## Small molecules identified in feet, heads and tails of pinky mice (Mus musculus)

Pinky mice are newborn, hairless mice sold as feed for reptiles and other animals. Feet, heads and tails were extracted with ethanol and analysed by reversed-phase liquid chromatography with tandem mass spectrometry in positive ion mode, and compounds were named by library matching of fragmentation spectra.

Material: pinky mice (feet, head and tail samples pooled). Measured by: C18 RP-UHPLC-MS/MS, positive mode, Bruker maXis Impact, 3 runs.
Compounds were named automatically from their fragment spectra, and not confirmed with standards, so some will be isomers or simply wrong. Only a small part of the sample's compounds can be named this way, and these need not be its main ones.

| Name | Runs seen in |
| --- | --- |
| Phenylalanine | 3/3 |
| Tryptophan | 3/3 |
| Tyrosine | 3/3 |
| Urocanic acid | 3/3 |
| Histidine | 2/3 |

Urocanic acid is formed from histidine by histidase and builds up in the outer layer of the skin.